## Large ribosomal subunit protein uL22 (RpL17) in Aedes aegypti [Q1HR65]

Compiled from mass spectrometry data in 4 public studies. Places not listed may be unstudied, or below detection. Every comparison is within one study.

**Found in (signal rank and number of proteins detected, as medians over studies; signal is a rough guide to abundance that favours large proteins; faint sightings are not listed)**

Aag-2 cells (Aedes aegypti with Chikungunya virus) | #34 of 1300 (1 study)
Aag-2 cells | #49 of 1400 (1 study)
midgut | #90 of 2900 (1 study)
embryo (Aedes aegypti with Wolbachia pipientis) | #560 of 1000 (1 study)
hemolymph | #780 of 1100 (1 study)
testis (Aedes aegypti with Wolbachia pipientis) | #1300 of 2400 (1 study)